PE O-39:2

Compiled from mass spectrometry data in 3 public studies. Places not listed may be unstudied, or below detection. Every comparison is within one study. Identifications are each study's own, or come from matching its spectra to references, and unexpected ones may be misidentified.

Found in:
MIA PaCa-2 cells (Homo sapiens) | 1 study
epididymal adipose tissue (Mus musculus) | 1 study
cerebral cortex (Mus musculus) | 1 study

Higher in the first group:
cerebral cortex of male C57BL/6J mice | aged (112 weeks) vs young (8 weeks) | 1.6x (n=5)